== Homo sapiens ITPRIP (Inositol 1,4,5-trisphosphate receptor-interacting protein) (entries 1 to 161 of 323) ==

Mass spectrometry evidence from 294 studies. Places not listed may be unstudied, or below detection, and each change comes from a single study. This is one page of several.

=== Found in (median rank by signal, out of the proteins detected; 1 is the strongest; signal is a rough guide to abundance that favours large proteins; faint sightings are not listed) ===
• lung microvascular endothelial cells  no. 620 of 4600 (1 study)
• blood neutrophils  no. 1100 of 3900 (8 studies, middle half 870 to 1200)
• HFFF-TERT fibroblasts (Homo sapiens with human cytomegalovirus)  no. 1500 of 5800 (1 study)
• hepatic stellate cells  no. 1800 of 6400 (1 study)
• HUVEC-CS cells  no. 1700 of 5900 (1 study)
• fibroblasts (Homo sapiens with Human betaherpesvirus 5)  no. 1900 of 6900 (1 study)
• cardiac organoids  no. 1800 of 6600 (1 study)
• neutrophils  no. 1300 of 3100 (4 studies, 810 to 1600)
• GSC456 glioblastoma stem cells  no. 2000 of 7000 (1 study)
• monocytes  no. 1400 of 2800 (1 study)
• monocytes (Homo sapiens with Zika virus)  no. 1500 of 2800 (1 study)
• organotypic epidermis  no. 2300 of 6700 (1 study)
• IMR-90 cells  no. 2400 of 7500 (1 study)
• iPSC-derived microglia  no. 2300 of 6700 (2 studies, 2000 to 2600)
• mesenchymal stem cells  no. 2400 of 6800 (1 study)
• heart  no. 1700 of 3200 (2 studies, 1200 to 2200)
• BT12 cells  no. 1500 of 2400 (1 study)
• medulla oblongata  no. 1700 of 2900 (1 study)
• A549 cells (Homo sapiens with Human adenovirus C serotype 5)  no. 2400 of 5600 (1 study)
• articular chondrocytes  no. 2700 of 7200 (1 study)
• liver endothelial cells  no. 3000 of 8400 (1 study)
• A549-hACE2 cells (Homo sapiens with Severe acute respiratory syndrome coronavirus 2)  no. 2700 of 6700 (1 study)
• A549-hACE2 cells  no. 2700 of 6700 (1 study)
• A549 cells (Homo sapiens with Influenza A virus)  no. 3100 of 8600 (3 studies, 2600 to 4400)
• HT-1080 cells  no. 3100 of 8500 (2 studies, 2900 to 3300)
• monocyte-derived macrophages  no. 2600 of 5800 (5 studies, 1800 to 3300)
• CD4+ T cells  no. 3000 of 7700 (1 study)
• NCI-H292 cells  no. 2700 of 6000 (1 study)
• cancer-associated fibroblasts  no. 2800 of 6700 (2 studies, 2000 to 3600)
• dermal fibroblasts  no. 2600 of 5700 (4 studies, 1300 to 5500)
• skeletal muscle myotubes  no. 2100 of 3600 (1 study)
• coronary artery smooth muscle cells  no. 2200 of 3800 (1 study)
• N/TERT-1 keratinocytes  no. 2900 of 6900 (1 study)
• pancreatic cancer cells  no. 2800 of 6300 (1 study)
• MCF10A cells  no. 3100 of 7400 (3 studies, 2000 to 4500)
• NB4 cells  no. 2500 of 4900 (2 studies, 1200 to 3800)
• proximal tubular epithelial cells  no. 2900 of 6400 (1 study)
• skin organoid epidermis  no. 3000 of 7100 (1 study)
• lung endothelial cells  no. 3300 of 8500 (1 study)
• skin fibroblasts  no. 2500 of 4500 (1 study)
• placenta barrier model  no. 3100 of 7000 (1 study)
• A549-ACE2 cells (Homo sapiens with Severe acute respiratory syndrome coronavirus 2)  no. 2900 of 6000 (2 studies, 2400 to 3400)
• colon  no. 2500 of 4400 (1 study)
• U-87 MG cells  no. 3300 of 7900 (2 studies, 3000 to 3600)
• iPSC-derived cardioids  no. 2600 of 4600 (1 study)
• fibroblasts  no. 3200 of 7300 (3 studies, 1700 to 3800)
• HFFF-TERT fibroblasts (Homo sapiens with Vaccinia virus)  no. 3200 of 6900 (2 studies, 3000 to 3400)
• HFF cells infected with parasites (Toxoplasma gondii with Homo sapiens)  no. 2400 of 4000 (1 study)
• A549 cells  no. 3300 of 7300 (18 studies, middle half 2800 to 3800)
• HUVEC  no. 3400 of 7500 (4 studies, 2700 to 4500)
• LM2 cells  no. 3300 of 7400 (1 study)
• stratum corneum  no. 2300 of 3500 (1 study)
• brain endothelial cells  no. 3600 of 8500 (1 study)
• CD4+ CAR-T cells  no. 2800 of 5100 (1 study)
• HFF-1 cells (Homo sapiens with Human betaherpesvirus 5)  no. 2800 of 5100 (1 study)
• tumor pericytes  no. 2900 of 5600 (1 study)
• A549 cells (Homo sapiens with Simian adenovirus Y25 with Severe acute respiratory syndrome coronavirus 2)  no. 3200 of 6400 (1 study)
• microglia  no. 3400 of 7200 (1 study)
• iPSC-derived macrophages  no. 3800 of 9100 (1 study)
• liver sinusoidal endothelial cells  no. 3300 of 6800 (1 study)
• HFFF2 cells (Homo sapiens with Human betaherpesvirus 5)  no. 3300 of 6800 (1 study)
• kidney endothelial cells  no. 3700 of 8500 (1 study)
• THP-1 macrophages  no. 2800 of 4900 (5 studies, 2200 to 3800)
• valve interstitial cells  no. 3500 of 7600 (1 study)
• A549-ACE2 cells  no. 3100 of 6000 (2 studies, 2600 to 3600)
• HaCaT cells  no. 3800 of 9000 (2 studies, 3800 to 3900)
• iPSC-derived endothelial cells  no. 3300 of 6700 (1 study)
• HFFF-TERT fibroblasts  no. 3400 of 6900 (2 studies, 3100 to 3700)
• Hs 578T cells  no. 3100 of 5800 (1 study)
• bone marrow mesenchymal stem cells  no. 3400 of 7100 (1 study)
• oral squamous cell carcinoma  no. 2700 of 4600 (1 study)
• H460 cells  no. 2800 of 4800 (2 studies, 1700 to 3900)
• CuFi-5 cells  no. 2500 of 3700 (1 study)
• LM3 cells  no. 3000 of 5300 (1 study)
• glioma stem cells  no. 3800 of 8500 (2 studies)
• aortic endothelial cells  no. 3800 of 8600 (1 study)
• cultured adipocytes  no. 3200 of 6000 (1 study)
• OCI-AML3 cells  no. 3200 of 6000 (1 study)
• A673 cells  no. 3300 of 6300 (1 study)
• AML blasts  no. 3200 of 5800 (2 studies, 3100 to 3300)
• iPSC-derived retinal pigment epithelium  no. 3700 of 7600 (1 study)
• pancreatic tumor  no. 3700 of 7600 (1 study)
• A549-ACE2 cells (Homo sapiens with Severe acute respiratory syndrome-related coronavirus)  no. 3200 of 5700 (1 study)
• T24 cells  no. 3800 of 7700 (2 studies, 3600 to 3900)
• RS4;11 cells  no. 3300 of 5800 (1 study)
• myotubes  no. 3000 of 4800 (1 study)
• peripheral blood mononuclear cells  no. 3300 of 6100 (4 studies, 3000 to 4300)
• SK-MEL-147 cells  no. 3900 of 8000 (1 study)
• lentoid bodies  no. 4100 of 8700 (1 study)
• PSN1 cells  no. 4100 of 8900 (1 study)
• bone marrow mesenchymal stromal cells  no. 3000 of 4800 (2 studies, 2100 to 4000)
• H4 cells  no. 3100 of 5100 (1 study)
• dermal microvascular endothelial cells  no. 3500 of 6500 (1 study)
• cardiac endothelial cells  no. 4000 of 8400 (1 study)
• skin-derived mast cells  no. 2800 of 4100 (1 study)
• SKM-1 cells  no. 3400 of 6000 (1 study)
• iPSC-derived astrocytes (Homo sapiens with JC polyomavirus)  no. 3900 of 7600 (1 study)
• fibroblasts (Homo sapiens with Murine respirovirus)  no. 3900 of 7300 (1 study)
• SUM159PT cells  no. 3600 of 6200 (2 studies, 3500 to 3600)
• Panc-1 cells  no. 3700 of 6600 (5 studies, 2300 to 3800)
• umbilical vein endothelial cells  no. 3600 of 6200 (2 studies, 3200 to 3900)
• HAP1 cells  no. 3900 of 7100 (1 study)
• soleus muscle  no. 3500 of 5800 (1 study)
• peripheral blood leukemia cells  no. 3400 of 5600 (2 studies, 3100 to 3700)
• UM-UC-3 cells  no. 3300 of 5200 (1 study)
• brain microvascular endothelial cells  no. 3700 of 6500 (2 studies, 3700 to 3800)
• pericytes  no. 3700 of 6500 (1 study)
• peripheral blood AML blasts  no. 3400 of 5500 (1 study)
• retinal pigment epithelium  no. 3900 of 7100 (1 study)
• SNU-C5 cells (Homo sapiens with Escherichia coli)  no. 4500 of 9100 (1 study)
• SU.86.86 cells  no. 4200 of 7900 (1 study)
• THP-1 macrophages (Homo sapiens with Vaccinia virus)  no. 4000 of 7200 (1 study)
• Ramos cells  no. 3900 of 6600 (1 study)
• blood outgrowth endothelial cells  no. 4400 of 8300 (1 study)
• KM12L4a cells  no. 3600 of 5600 (1 study)
• U2OS cells  no. 4200 of 7600 (5 studies, 3300 to 4800)
• keratinocytes  no. 3400 of 4900 (1 study)
• DKFZ-BT66 cells  no. 3600 of 5700 (1 study)
• iPSC-derived cardiomyocytes  no. 3700 of 6000 (3 studies, 2300 to 6200)
• MIA PaCa-2 cells  no. 4200 of 7700 (2 studies, 4100 to 4400)
• pericytes (Homo sapiens with Human immunodeficiency virus 1 with Severe acute respiratory syndrome coronavirus 2)  no. 3900 of 6500 (1 study)
• BLM cells  no. 4200 of 7700 (1 study)
• RKO cells  no. 4100 of 7300 (3 studies, 3800 to 4300)
• HepG2 cells  no. 4100 of 7200 (2 studies, 2500 to 5700)
• SEM cells  no. 4400 of 8100 (1 study)
• telencephalic organoids  no. 3700 of 5900 (1 study)
• A549 cells (Homo sapiens with Influenza B virus)  no. 3500 of 5300 (1 study)
• pericytes (Homo sapiens with Severe acute respiratory syndrome coronavirus 2)  no. 3900 of 6500 (1 study)
• SK-MEL-28 cells  no. 5100 of 11000 (1 study)
• ovarian clear cell carcinoma cells  no. 3800 of 6100 (1 study)
• OCI-AML5 cells  no. 3800 of 5900 (1 study)
• ARPE-19 cells  no. 4500 of 8300 (1 study)
• Jurkat cells  no. 4700 of 8800 (2 studies, 4200 to 5100)
• esophagus  no. 3900 of 6000 (1 study)
• A-498 cells  no. 4300 of 7400 (1 study)
• osteoblasts  no. 4200 of 7100 (1 study)
• iPSC-derived astrocytes  no. 4100 of 6800 (3 studies, 2200 to 4500)
• HFFF-TERT fibroblasts (Homo sapiens with Human betaherpesvirus 5)  no. 4200 of 7000 (2 studies, 3200 to 5200)
• LPS141 cells  no. 4600 of 8200 (1 study)
• endothelial colony forming cells  no. 4600 of 8300 (1 study)
• SW620 cells  no. 4500 of 7900 (1 study)
• HFF-1 cells  no. 4300 of 7200 (2 studies, 3600 to 5100)
• cholangiocytes  no. 4400 of 7500 (1 study)
• GAMG cells  no. 4300 of 7000 (2 studies, 4200 to 4300)
• iPSC-derived midbrain dopaminergic neurons  no. 4200 of 6800 (2 studies)
• kidney tubular epithelial cells  no. 4900 of 9200 (1 study)
• AsPC-1 cells  no. 4200 of 6700 (1 study)
• astrocytes (Homo sapiens with Severe acute respiratory syndrome coronavirus 2)  no. 3900 of 5600 (1 study)
• HFFF2 cells  no. 4200 of 6700 (1 study)
• SaOS-2 cells  no. 4300 of 7000 (1 study)
• astrocytes (Homo sapiens with Human immunodeficiency virus 1 with Severe acute respiratory syndrome coronavirus 2)  no. 3900 of 5600 (1 study)
• mobilized peripheral blood CD34+ cells  no. 4700 of 8300 (1 study)
• 1321N1 cells  no. 5400 of 11000 (1 study)
• NCI-H1975 cells  no. 4600 of 7900 (1 study)
• SH-SY5Y cells  no. 5000 of 9400 (5 studies, 4000 to 6300)
• cerebral organoids  no. 4500 of 7300 (2 studies, 4300 to 4600)
• 1BR3-hTERT cells  no. 4500 of 7400 (1 study)
• HEK293 cells  no. 4600 of 7800 (6 studies, 2100 to 6000)
• MDA-MB-231 cells  no. 5100 of 9300 (5 studies, 3800 to 5600)
• NB1 cells  no. 4800 of 8300 (2 studies, 4500 to 5200)
• TEX cells  no. 4400 of 6800 (1 study)